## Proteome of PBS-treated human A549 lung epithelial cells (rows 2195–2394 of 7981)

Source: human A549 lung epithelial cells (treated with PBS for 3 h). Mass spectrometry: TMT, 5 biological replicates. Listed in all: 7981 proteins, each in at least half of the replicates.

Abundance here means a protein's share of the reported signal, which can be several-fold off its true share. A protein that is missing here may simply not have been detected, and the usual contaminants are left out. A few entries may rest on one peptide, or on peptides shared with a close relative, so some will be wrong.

HECTD1 [Q9ULT8]  0.013%
VAC14 [Q08AM6]  0.013%
C9JB21 [0.282330950305144]  0.013%
SLU7 [O95391]  0.013%
UBASH3B [Q8TF42]  0.013%
EXOC8 [Q8IYI6]  0.013%
CPNE1 [Q99829]  0.013%
WDR82 [Q6UXN9]  0.013%
ABCC4 [O15439]  0.013%
UBE2G1 [P62253]  0.013%
DFFA [O00273]  0.013%
LZIC [Q8WZA0]  0.013%
COA7 [Q96BR5]  0.013%
KNL1 [Q8NG31]  0.013%
CLPP [Q16740]  0.013%
FHOD1 [Q9Y613]  0.013%
SLC25A5 [P05141]  0.013%
SLAIN2 [Q9P270]  0.013%
DCAF13 [Q9NV06]  0.013%
A8K6Y6 [0.506763920156086]  0.013%
PPAN [Q9NQ55]  0.013%
B7Z6V1 [0.57682206095791]  0.013%
FAHD2A [Q96GK7]  0.013%
MARK2 [Q7KZI7]  0.013%
IMPDH1 [P20839]  0.013%
DDX56 [Q9NY93]  0.013%
STK3 [Q13188]  0.013%
UBA3 [Q8TBC4]  0.013%
AP2M1 [Q96CW1]  0.013%
ZC3H7A [Q8IWR0]  0.013%
CANT1 [Q8WVQ1]  0.013%
MAPKAPK2 [P49137]  0.013%
CDKN2AIP [Q9NXV6]  0.013%
FECH [P22830]  0.013%
PPP1R12C [Q9BZL4]  0.013%
USP34 [Q70CQ2]  0.013%
C11orf54 [Q9H0W9]  0.013%
XRCC1 [P18887]  0.013%
SHC1 [P29353]  0.013%
DUS2 [Q9NX74]  0.013%
ZMPSTE24 [O75844]  0.013%
hsa:6173 [0.633757205736192]  0.013%
EXOC3 [O60645]  0.013%
L2HGDH [Q9H9P8]  0.013%
TOR1AIP2 [Q8NFQ8]  0.013%
AARS2 [Q5JTZ9]  0.013%
PHYH [O14832]  0.013%
B2RB44 [0.536492453388576]  0.013%
PDLIM7 [Q9NR12]  0.013%
CPPED1 [Q9BRF8]  0.013%
CIAO1 [O76071]  0.013%
WBP4 [O75554]  0.013%
KIAA1143 [Q96AT1]  0.013%
ABHD14B [Q96IU4]  0.013%
ITPR3 [Q14573]  0.013%
NDUFS2 [O75306]  0.013%
GNPNAT1 [Q96EK6]  0.013%
DAZAP1 [Q96EP5]  0.013%
GPT2 [Q8TD30]  0.013%
CWC15 [Q9P013]  0.013%
OFD1 [O75665]  0.013%
VPS37A [Q8NEZ2]  0.013%
APIP [Q96GX9]  0.013%
FDPS [P14324]  0.013%
TNRC6B [Q9UPQ9]  0.013%
LLPH [Q9BRT6]  0.013%
UTP25 [Q68CQ4]  0.013%
RNF113A [O15541]  0.013%
B4DNK1 [0.229693673695893]  0.013%
FLOT1 [O75955]  0.013%
ARHGAP35 [Q9NRY4]  0.013%
RBBP5 [Q15291]  0.013%
MECP2 [P51608]  0.013%
TIGAR [Q9NQ88]  0.013%
GLYR1 [Q49A26]  0.013%
ZC3HC1 [Q86WB0]  0.013%
MTIF2 [P46199]  0.013%
RTN4IP1 [Q8WWV3]  0.013%
hsa:9114 [0.816991325236888]  0.013%
GINS4 [Q9BRT9]  0.013%
TMED10 [P49755]  0.013%
SCLY [Q96I15]  0.013%
PCNT [O95613]  0.013%
UBE2L3 [P68036]  0.013%
CAB39 [Q9Y376]  0.013%
E9PDS0 [0.533654968162298]  0.013%
TEX264 [Q9Y6I9]  0.013%
HCCS [P53701]  0.013%
BRD7 [Q9NPI1]  0.013%
ITGA3 [P26006]  0.013%
QRICH1 [Q2TAL8]  0.013%
RPS28 [P62857]  0.013%
CLCC1 [Q96S66]  0.013%
ISG20L2 [Q9H9L3]  0.013%
KIF1C [O43896]  0.013%
USP11 [P51784]  0.013%
FNBP1 [Q96RU3]  0.013%
HSD17B12 [Q53GQ0]  0.013%
KIF3A [Q9Y496]  0.013%
CZIB [Q9NWV4]  0.013%
CCDC50 [Q8IVM0]  0.013%
ALDH6A1 [Q02252]  0.013%
CKS2 [P33552]  0.013%
RRP8 [O43159]  0.013%
MED8 [Q96G25]  0.013%
DDX10 [Q13206]  0.013%
PCBD1 [P61457]  0.013%
KIF20A [O95235]  0.013%
MYO9B [Q13459]  0.013%
DNAJB4 [Q9UDY4]  0.013%
D3DQU3 [0.671558674901741]  0.013%
ALDOC [P09972]  0.013%
CTSL [P07711]  0.013%
ELP1 [O95163]  0.013%
KIF14 [Q15058]  0.013%
KNTC1 [P50748]  0.013%
BPHL [Q86WA6]  0.013%
TUBB4A [P04350]  0.013%
GLS [O94925]  0.013%
TTC4 [O95801]  0.013%
POLR3E [Q9NVU0]  0.012%
HINT1 [P49773]  0.012%
CPSF3 [Q9UKF6]  0.012%
HYPK [Q9NX55]  0.012%
A6NMC3 [0.479915501519757]  0.012%
MAVS [Q7Z434]  0.012%
RABEP2 [Q9H5N1]  0.012%
CHMP1B [Q7LBR1]  0.012%
SPAG7 [O75391]  0.012%
TAX1BP1 [Q86VP1]  0.012%
SNRPF [P62306]  0.012%
DYNLL1 [P63167]  0.012%
A4D1C5 [0.350646740022992]  0.012%
ECI1 [P42126]  0.012%
CPOX [P36551]  0.012%
BCKDHA [P12694]  0.012%
YBX1 [P67809]  0.012%
ITGA1 [P56199]  0.012%
DHODH [Q02127]  0.012%
EMD [P50402]  0.012%
A4FTW3 [0.750256718046651]  0.012%
TTC19 [Q6DKK2]  0.012%
URB1 [O60287]  0.012%
TCAF1 [Q9Y4C2]  0.012%
EDC3 [Q96F86]  0.012%
UPF2 [Q9HAU5]  0.012%
RELA [Q04206]  0.012%
DCAF7 [P61962]  0.012%
GORASP2 [Q9H8Y8]  0.012%
hsa:65095 [0.991037055583375]  0.012%
LTN1 [O94822]  0.012%
DCTPP1 [Q9H773]  0.012%
A8K5A8 [0.810398393574297]  0.012%
AAMP [Q13685]  0.012%
RCOR3 [Q9P2K3]  0.012%
ATE1 [O95260]  0.012%
ZMYM3 [Q14202]  0.012%
NFIC [P08651]  0.012%
BRK1 [Q8WUW1]  0.012%
PSMB6 [P28072]  0.012%
CCDC51 [Q96ER9]  0.012%
SEC24D [O94855]  0.012%
NDUFA7 [O95182]  0.012%
COX7A2L [O14548]  0.012%
MDP1 [Q86V88]  0.012%
RRAS2 [P62070]  0.012%
WDR46 [O15213]  0.012%
ECHDC1 [Q9NTX5]  0.012%
RPL15 [P61313]  0.012%
POLB [P06746]  0.012%
ARPC3 [O15145]  0.012%
RAD21 [O60216]  0.012%
MMAB [Q96EY8]  0.012%
IREB2 [P48200]  0.012%
FCHO2 [Q0JRZ9]  0.012%
NIF3L1 [Q9GZT8]  0.012%
D3DS66 [0.610278088678433]  0.012%
MAN2B1 [O00754]  0.012%
PSME4 [Q14997]  0.012%
hsa:5511 [0.499386469790568]  0.012%
DNAJC19 [Q96DA6]  0.012%
PSMA2 [P25787]  0.012%
C11orf98 [E9PRG8]  0.012%
PEX5 [P50542]  0.012%
RAVER1 [Q8IY67]  0.012%
ARFGEF2 [Q9Y6D5]  0.012%
GGT1 [P19440]  0.012%
PPM1B [O75688]  0.012%
RPS20 [P60866]  0.012%
PLOD3 [O60568]  0.012%
WDR55 [Q9H6Y2]  0.012%
HGD [Q93099]  0.012%
B2RDZ7 [0.975554547745024]  0.012%
GGPS1 [O95749]  0.012%
NIP7 [Q9Y221]  0.012%
GAPVD1 [Q14C86]  0.012%
UTP15 [Q8TED0]  0.012%
CTDP1 [Q9Y5B0]  0.012%
SCARB1 [Q8WTV0]  0.012%
CLPTM1 [O96005]  0.012%